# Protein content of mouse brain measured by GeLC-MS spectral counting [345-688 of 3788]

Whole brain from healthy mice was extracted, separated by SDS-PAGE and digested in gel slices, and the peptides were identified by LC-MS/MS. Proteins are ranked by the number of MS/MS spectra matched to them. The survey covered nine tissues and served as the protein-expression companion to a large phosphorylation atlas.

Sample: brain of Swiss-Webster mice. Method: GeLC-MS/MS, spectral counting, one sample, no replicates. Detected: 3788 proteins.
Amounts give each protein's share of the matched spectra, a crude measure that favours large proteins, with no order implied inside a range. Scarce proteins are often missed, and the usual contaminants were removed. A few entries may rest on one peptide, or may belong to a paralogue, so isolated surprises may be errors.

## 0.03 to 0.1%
* 2610204M08Rik (Inverted formin-2)
* 2610301G19Rik (Protein KIAA1967 homolog)
* 4932438A13Rik (Uncharacterized protein KIAA1109)
* Abr (Active breakpoint cluster region-related protein)
* Acaa2 (3-ketoacyl-CoA thiolase, mitochondrial)
* Acat2 (Acetyl-CoA acetyltransferase, cytosolic)
* Aco1 (Cytoplasmic aconitate hydratase)
* Acot13 (Acyl-coenzyme A thioesterase 13)
* Actr1a (Alpha-centractin)
* Actr2 (Actin-related protein 2)
* Actr3 (Actin-related protein 3)
* Add2 (Beta-adducin)
* AI314180 (Proteasome-associated protein ECM29 homolog)
* Ak1 (Adenylate kinase isoenzyme 1)
* Alad (Delta-aminolevulinic acid dehydratase)
* Alcam (CD166 antigen)
* Aldh2 (Aldehyde dehydrogenase, mitochondrial)
* Aldh5a1 (Succinate-semialdehyde dehydrogenase, mitochondrial)
* Aldh6a1 (Methylmalonate-semialdehyde/malonate-semialdehyde dehydrogenase [acylating], mitochondrial)
* Ank3 (Ankyrin-3)
* Ap1g1 (AP-1 complex subunit gamma-1)
* Ap2s1 (AP-2 complex subunit sigma)
* Apoe (Apolipoprotein E)
* Arfgef1 (Brefeldin A-inhibited guanine nucleotide-exchange protein 1)
* Arhgap5 (Rho GTPase-activating protein 5)
* Arhgef12 (Rho guanine nucleotide exchange factor 12)
* Arpc1a (Actin-related protein 2/3 complex subunit 1A)
* Asap1 (Arf-GAP with SH3 domain, ANK repeat and PH domain-containing protein 1)
* Atg2b (Autophagy-related protein 2 homolog B)
* Atl1 (Atlastin-1)
* Atp1b2 (Sodium/potassium-transporting ATPase subunit beta-2)
* Atp2a3 (Sarcoplasmic/endoplasmic reticulum calcium ATPase 3)
* Atp2b4 (Plasma membrane calcium-transporting ATPase 4)
* Atp5c1 (ATP synthase subunit gamma, mitochondrial)
* Atp5f1 (ATP synthase subunit b, mitochondrial)
* Atp5h (ATP synthase subunit d, mitochondrial)
* Atp6v0d1 (V-type proton ATPase subunit d 1)
* Atp6v1d (V-type proton ATPase subunit D)
* Atp6v1h (V-type proton ATPase subunit H)
* B230339M05Rik (Novel protein)
* Basp1 (Brain acid soluble protein 1)
* Bat3 (Large proline-rich protein BAT3)
* C1qbp (Complement component 1 Q subcomponent-binding protein, mitochondrial)
* Cadm1 (Cell adhesion molecule 1)
* Cadm2 (Cell adhesion molecule 2)
* Calb2 (Calretinin)
* Camk2d (Calcium/calmodulin-dependent protein kinase type II subunit delta)
* Camkv (CaM kinase-like vesicle-associated protein)
* Camsap1l1 (calmodulin regulated spectrin-associated protein 1-like 1)
* Canx (Calnexin)
* Cap1 (Adenylyl cyclase-associated protein 1)
* Cap2 (Adenylyl cyclase-associated protein 2)
* Capn2 (Calpain-2 catalytic subunit)
* Capza2 (F-actin-capping protein subunit alpha-2)
* Capzb (F-actin-capping protein subunit beta)
* Car8 (Carbonic anhydrase-related protein)
* Cask (Peripheral plasma membrane protein CASK)
* Caskin1 (Caskin-1)
* Cbr1 (Carbonyl reductase [NADPH] 1)
* Cct2 (T-complex protein 1 subunit beta)
* Cct3 (T-complex protein 1 subunit gamma)
* Cct4 (T-complex protein 1 subunit delta)
* Cct5 (T-complex protein 1 subunit epsilon)
* Cct6a (T-complex protein 1 subunit zeta)
* Cct7 (T-complex protein 1 subunit eta)
* Cct8 (T-complex protein 1 subunit theta)
* Cds2 (Phosphatidate cytidylyltransferase 2)
* Cfl1 (Cofilin-1)
* Chd4 (Chromodomain-helicase-DNA-binding protein 4)
* Clasp1 (CLIP-associating protein 1)
* Clic4 (Chloride intracellular channel protein 4)
* Clip2 (CAP-Gly domain-containing linker protein 2)
* Cmpk1 (UMP-CMP kinase)
* Cnot1 (CCR4-NOT transcription complex subunit 1)
* Cntnap1 (Contactin-associated protein 1)
* Cntnap2 (Contactin-associated protein-like 2)
* Copb1 (Coatomer subunit beta)
* Copb2 (Coatomer subunit beta')
* Copg (Putative uncharacterized protein)
* Coro1a (Coronin-1A)
* Cotl1 (Coactosin-like protein)
* Cplx1 (Complexin-1)
* Cpne6 (Copine-6)
* Crk (Adapter molecule crk)
* Crym (Ketimine reductase mu-crystallin)
* Cse1l (Exportin-2)
* Cspg4 (Chondroitin sulfate proteoglycan 4)
* Cst3 (Cystatin-C)
* Ctnna2 (Catenin alpha-2)
* Ctnnb1 (Catenin beta-1)
* Ctnnd2 (Catenin delta-2)
* Cul3 (Cullin-3)
* Cyfip1 (Cytoplasmic FMR1-interacting protein 1)
* D6Wsu116e (Protein FAM21)
* Dbn1 (Drebrin)
* Dclk1 (Serine/threonine-protein kinase DCLK1)
* Dctn2 (Dynactin subunit 2)
* Ddah1 (N(G),N(G)-dimethylarginine dimethylaminohydrolase 1)
* Ddx1 (ATP-dependent RNA helicase DDX1)
* Dgkh (Diacylglycerol kinase eta)
* Dlat (Dihydrolipoyllysine-residue acetyltransferase component of pyruvate dehydrogenase complex, mitochondrial)
* Dmxl1 (DmX-like protein 1)
* Dnajc5 (DnaJ homolog subfamily C member 5)
* Dock3 (Dedicator of cytokinesis protein 3)
* Dock4 (Dedicator of cytokinesis protein 4)
* Dpp3 (Dipeptidyl peptidase 3)
* Dstn (Destrin)
* Dync1i1 (Cytoplasmic dynein 1 intermediate chain 1)
* Dync1i2 (Cytoplasmic dynein 1 intermediate chain 2)
* Dync1li1 (Cytoplasmic dynein 1 light intermediate chain 1)
* Dync2h1 (Cytoplasmic dynein 2 heavy chain 1)
* Echs1 (Enoyl-CoA hydratase, mitochondrial)
* Edc4 (Enhancer of mRNA-decapping protein 4)
* Eef1g (Elongation factor 1-gamma)
* Ehd1 (EH domain-containing protein 1)
* Eif3b (Eukaryotic translation initiation factor 3 subunit B)
* Eif4a1 (Eukaryotic initiation factor 4A-I)
* Eif4g1 (Eukaryotic translation initiation factor 4 gamma 1)
* Eif4g3 (Eukaryotic translation initiation factor 4 gamma 3)
* Eif5a (Eukaryotic translation initiation factor 5A-1)
* Eps15l1 (Epidermal growth factor receptor substrate 15-like 1)
* Erp29 (Endoplasmic reticulum resident protein 29)
* Etfa (Electron transfer flavoprotein subunit alpha, mitochondrial)
* Etfb (Electron transfer flavoprotein subunit beta)
* Fahd2a (Oxaloacetate tautomerase Fahd2a, mitochondrial)
* Fam49b (Protein FAM49B)
* Fat2 (Protocadherin Fat 2)
* Fermt2 (Fermitin family homolog 2)
* Fkbp1a (Peptidyl-prolyl cis-trans isomerase FKBP1A)
* Flnb (Filamin-B)
* Fth1 (Ferritin heavy chain)
* Gap43 (Neuromodulin)
* Gapvd1 (GTPase-activating protein and VPS9 domain-containing protein 1)
* Garnl1 (GTPase-activating RapGAP domain-like 1)
* Gars (Glycyl-tRNA synthetase)
* Git1 (ARF GTPase-activating protein GIT1)
* Glg1 (Golgi apparatus protein 1)
* Glo1 (Lactoylglutathione lyase)
* Glod4 (Glyoxalase domain-containing protein 4)
* Gm14456 (Translationally-controlled tumor protein)
* Gm15387 (High mobility group protein B1)
* Gm6180 (similar to Cofilin-1 (Cofilin, non-muscle isoform) isoform 1)
* Gm8394 (similar to zeta proteasome chain)
* Gmps (GMP synthase [glutamine-hydrolyzing])
* Gnai2 (Guanine nucleotide-binding protein G(i) subunit alpha-2)
* Gpd1 (Glycerol-3-phosphate dehydrogenase [NAD(+)], cytoplasmic)
* Gphn (Gephyrin)
* Gpm6a (Neuronal membrane glycoprotein M6-a)
* Gsn (Gelsolin)
* Gstm1 (Glutathione S-transferase Mu 1)
* Gstm5 (Glutathione S-transferase Mu 5)
* Hdhd2 (Haloacid dehalogenase-like hydrolase domain-containing protein 2)
* Heatr5b (HEAT repeat-containing protein 5B)
* Hectd1 (E3 ubiquitin-protein ligase HECTD1)
* Hepacam (Hepatic and glial cell adhesion molecule)
* Hibadh (3-hydroxyisobutyrate dehydrogenase, mitochondrial)
* Hint1 (Adenosine 5'-monophosphoramidase HINT1)
* Hip1r (Huntingtin-interacting protein 1-related protein)
* Hnrnpk (Heterogeneous nuclear ribonucleoprotein K)
* Hnrnpu (Heterogeneous nuclear ribonucleoprotein U)
* Hpca (Neuron-specific calcium-binding protein hippocalcin)
* Hpcal4 (Hippocalcin-like protein 4)
* Hprt1 (Hypoxanthine-guanine phosphoribosyltransferase)
* Hras1
* Hsd17b10 (3-hydroxyacyl-CoA dehydrogenase type-2)
* Hsd17b12 (Very-long-chain 3-oxoacyl-CoA reductase)
* Hsd17b4 (Peroxisomal multifunctional enzyme type 2)
* Iars (Isoleucyl-tRNA synthetase, cytoplasmic)
* Iars2 (Isoleucine--tRNA ligase, mitochondrial)
* Icam5 (Intercellular adhesion molecule 5)
* Idh1 (Isocitrate dehydrogenase [NADP] cytoplasmic)
* Igsf8 (Immunoglobulin superfamily member 8)
* Impa1 (Inositol monophosphatase 1)
* Khsrp (Far upstream element-binding protein 2)
* Kif5a (Kinesin heavy chain isoform 5A)
* Kif5b (Kinesin-1 heavy chain)
* Ktn1 (Kinectin)
* Lars (Leucyl-tRNA synthetase, cytoplasmic)
* LOC100043998 (similar to nuclear pore complex-associated intranuclear coiled-coil protein TPR)
* LOC100045958 (Transcriptional activator protein Pur-alpha)
* LOC100046344 (Nucleoside diphosphate kinase A)
* LOC100047429 (ATP synthase subunit O, mitochondrial)
* LOC100047603 (Disks large homolog 1)
* Lonp1 (Lon protease homolog, mitochondrial)
* Lphn1 (Latrophilin-1)
* Lrba (Lipopolysaccharide-responsive and beige-like anchor protein)
* Lrp1b (Low-density lipoprotein receptor-related protein 1B)
* Lta4h (Leukotriene A-4 hydrolase)
* Lypla2 (Acyl-protein thioesterase 2)
* Lyst (Lysosomal-trafficking regulator)
* Mag (Myelin-associated glycoprotein)
* Mapre1 (Microtubule-associated protein RP/EB family member 1)
* Mapre2 (Microtubule-associated protein RP/EB family member 2)
* Me3 (NADP-dependent malic enzyme, mitochondrial)
* Mgll (Monoglyceride lipase)
* Mia3 (Transport and Golgi organization protein 1 homolog)
* Mog (Myelin-oligodendrocyte glycoprotein)
* Mpst (3-mercaptopyruvate sulfurtransferase)
* Msn (Moesin)
* Mtap4 (Microtubule-associated protein 4)
* Mthfd1 (C-1-tetrahydrofolate synthase, cytoplasmic)
* Myh11 (Myosin-11)
* Napg (Gamma-soluble NSF attachment protein)
* Nars (Asparaginyl-tRNA synthetase, cytoplasmic)
* Ndufs1 (NADH-ubiquinone oxidoreductase 75 kDa subunit, mitochondrial)
* Neo1 (Neogenin)
* Nipsnap1 (Protein NipSnap homolog 1)
* Nomo1 (BOS complex subunit NOMO1)
* Nos1 (Nitric oxide synthase 1)
* Nrxn3 (neurexin III)
* Ntrk2 (BDNF/NT-3 growth factors receptor)
* Odz4 (Teneurin-4)
* Ogt (UDP-N-acetylglucosamine--peptide N-acetylglucosaminyltransferase 110 kDa subunit)
* P4hb (Protein disulfide-isomerase)
* Pacs1 (Phosphofurin acidic cluster sorting protein 1)
* Pafah1b1 (Platelet-activating factor acetylhydrolase IB subunit beta)
* Pafah1b2 (Platelet-activating factor acetylhydrolase IB subunit alpha2)
* Pak1 (Serine/threonine-protein kinase PAK 1)
* Park7 (Parkinson disease protein 7 homolog)
* Pcbp1 (Poly(rC)-binding protein 1)
* Pcbp2 (Poly(rC)-binding protein 2)
* Pcca (Propionyl-CoA carboxylase alpha chain, mitochondrial)
* Pcmt1 (Protein-L-isoaspartate(D-aspartate) O-methyltransferase)
* Pdcd6ip (Programmed cell death 6-interacting protein)
* Pdia4 (Protein disulfide-isomerase A4)
* Pdxk (Pyridoxal kinase)
* Pdxp (Chronophin)
* Pfas (Phosphoribosylformylglycinamidine synthase)
* Pfn1 (Profilin-1)
* Pfn2 (Profilin-2)
* Phyhipl (Phytanoyl-CoA hydroxylase-interacting protein-like)
* Pitpnm1 (Membrane-associated phosphatidylinositol transfer protein 1)
* Pls3 (Plastin-3)
* Plxna2 (Plexin-A2)
* Plxnb2 (Plexin-B2)
* Plxnd1 (Plexin-D1)
* Pnp1 (Purine nucleoside phosphorylase)
* Por (NADPH--cytochrome P450 reductase)
* Ppfia3 (Liprin-alpha-3)
* Ppm1e (Protein phosphatase 1E)
* Ppp1cc (Serine/threonine-protein phosphatase PP1-gamma catalytic subunit)
* Ppp1r1b (Protein phosphatase 1 regulatory subunit 1B)
* Ppp2r1a (Serine/threonine-protein phosphatase 2A 65 kDa regulatory subunit A alpha isoform)
* Ppp3ca (Protein phosphatase 3 catalytic subunit alpha)
* Ppp3cb (Serine/threonine-protein phosphatase 2B catalytic subunit beta isoform)
* Ppp3r1 (Calcineurin subunit B type 1)
* Prdx1 (Peroxiredoxin-1)
* Prep (Prolyl endopeptidase)
* Prex1 (Phosphatidylinositol 3,4,5-trisphosphate-dependent Rac exchanger 1 protein)
* Prkaca (cAMP-dependent protein kinase catalytic subunit alpha)
* Prkar2b (cAMP-dependent protein kinase type II-beta regulatory subunit)
* Prkce (Protein kinase C epsilon type)
* Prosc (Proline synthetase co-transcribed bacterial homolog protein)
* Psat1 (Phosphoserine aminotransferase)
* Psma1 (Proteasome subunit alpha type-1)
* Psma4 (Proteasome subunit alpha type-4)
* Psmb2 (Proteasome subunit beta type-2)
* Psmb5 (Proteasome subunit beta type-5)
* Psmb7 (Proteasome subunit beta type-7)
* Ptk2b (Protein-tyrosine kinase 2-beta)
* Ptpn23 (Tyrosine-protein phosphatase non-receptor type 23)
* Ptprs (Receptor-type tyrosine-protein phosphatase S)
* Pzp (Pregnancy zone protein)
* Qdpr (Dihydropteridine reductase)
* Rab10 (Ras-related protein Rab-10)
* Rab11b (Ras-related protein Rab-11B)
* Rab14 (Ras-related protein Rab-14)
* Rab2a (Ras-related protein Rab-2A)
* Rab3c (Ras-related protein Rab-3C)
* Rab3gap1 (Rab3 GTPase-activating protein catalytic subunit)
* Rab5b (Ras-related protein Rab-5B)
* Rab5c (Ras-related protein Rab-5C)
* Rab6 (Ras-related protein Rab-6A)
* Ralb (Ras-related protein Ral-B)
* Rap1gap (Rap1 GTPase-activating protein 1)
* Rap1gds1 (Rap1 GTPase-GDP dissociation stimulator 1)
* Rasal1 (RasGAP-activating-like protein 1)
* Rhoc (Rho-related GTP-binding protein RhoC)
* Rnpep (Aminopeptidase B)
* RP23-157O10.7 (p130Cas-associated protein)
* Rph3a (Rabphilin-3A)
* Scn2a1 (sodium channel, voltage-gated, type II, alpha 1)
* Sdhb (Succinate dehydrogenase [ubiquinone] iron-sulfur subunit, mitochondrial)
* Sdk2 (Protein sidekick-2)
* Sec23a (Protein transport protein Sec23A)
* Sec24c (Sec24 related gene family, member C)
* Sept2 (Septin-2)
* Sept5 (Septin-5)
* Sept6 (Septin-6)
* Sept7 (cell division cycle 10 homolog)
* Sept8 (Septin-8)
* Sh3gl2 (Endophilin-A1)
* Sh3glb2 (Endophilin-B2)
* Skp1a (S-phase kinase-associated protein 1)
* Slc17a7 (Vesicular glutamate transporter 1)
* Slc25a12 (Electrogenic aspartate/glutamate antiporter SLC25A12, mitochondrial)
* Slc25a5 (ADP/ATP translocase 2)
* Slc3a2 (Amino acid transporter heavy chain SLC3A2)
* Slc4a4 (Electrogenic sodium bicarbonate cotransporter 1)
* Slk (STE20-like serine/threonine-protein kinase)
* Snap47 (Synaptosomal-associated protein 47)
* Snd1 (Staphylococcal nuclease domain-containing protein 1)
* Sod2 (Superoxide dismutase [Mn], mitochondrial)
* Sorl1 (Sortilin-related receptor)
* Spag9 (C-Jun-amino-terminal kinase-interacting protein 4)
* Spr (Sepiapterin reductase)
* Srgap3 (SLIT-ROBO Rho GTPase-activating protein 3)
* Stip1 (Stress-induced-phosphoprotein 1)
* Stxbp5l (Syntaxin-binding protein 5-like)
* Suclg1 (Succinate--CoA ligase [ADP/GDP-forming] subunit alpha, mitochondrial)
* Sult4a1 (Sulfotransferase 4A1)
* Tagln3 (Transgelin-3)
* Taldo1 (Transaldolase)
* Tars (Threonyl-tRNA synthetase, cytoplasmic)
* Tecpr1 (Tectonin beta-propeller repeat-containing protein 1)
* Thop1 (Thimet oligopeptidase)
* Tiprl (TIP41-like protein)
* Tnks1bp1 (182 kDa tankyrase-1-binding protein)
* Tppp (Tubulin polymerization-promoting protein)
* Tprgl (Tumor protein p63-regulated gene 1-like protein)
* Trap1 (Heat shock protein 75 kDa, mitochondrial)
* Trim2 (Tripartite motif-containing protein 2)
* Trim28 (Transcription intermediary factor 1-beta)
* Trp53bp1 (transformation related protein 53 binding protein 1)
* Try4 (Trypsin-4)
* Tsc2 (Tuberin)
* Tuba4a (Tubulin alpha-4A chain)
* Tubb2a (Tubulin beta-2A chain)
* Tufm (Elongation factor Tu, mitochondrial)
* Txnl1 (Thioredoxin-like protein 1)
* Ube2v1 (Ubiquitin-conjugating enzyme E2 variant 1)
* Ube4b (Ubiquitin conjugation factor E4 B)
* Uso1 (General vesicular transport factor p115)
* Usp47 (Ubiquitin carboxyl-terminal hydrolase 47)
* Usp7 (Ubiquitin carboxyl-terminal hydrolase 7)
* Vapa (Vesicle-associated membrane protein-associated protein A)
* Vapb (Vesicle-associated membrane protein-associated protein B)
* Vat1l (Synaptic vesicle membrane protein VAT-1 homolog-like)
* Vcl (Vinculin)
* Vcpip1 (Deubiquitinating protein VCPIP1)
* Vdac1 (Non-selective voltage-gated ion channel VDAC1)
* Wasf1 (Actin-binding protein WASF1)
* Wnk2 (Serine/threonine-protein kinase WNK2)
* Xpo1 (Exportin-1)